Oryctolagus cuniculus Heterogeneous nuclear ribonucleoprotein K (HNRNPK) [O19049]

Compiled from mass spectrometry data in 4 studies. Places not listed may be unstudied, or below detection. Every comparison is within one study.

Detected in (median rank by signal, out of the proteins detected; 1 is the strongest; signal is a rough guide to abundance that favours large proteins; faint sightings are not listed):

* adipose-derived mesenchymal stem cells	rank 93 of 1800 (1 study)
* heart left ventricle	rank 420 of 4300 (1 study)
* liver	rank 370 of 1100 (1 study)
* liver (Oryctolagus cuniculus with Rabbit haemorrhagic disease virus)	rank 470 of 1200 (1 study)

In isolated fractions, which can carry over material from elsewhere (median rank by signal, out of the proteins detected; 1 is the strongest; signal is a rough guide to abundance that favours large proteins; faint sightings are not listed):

* brain, extracellular vesicles	rank 200 of 1600 (1 study)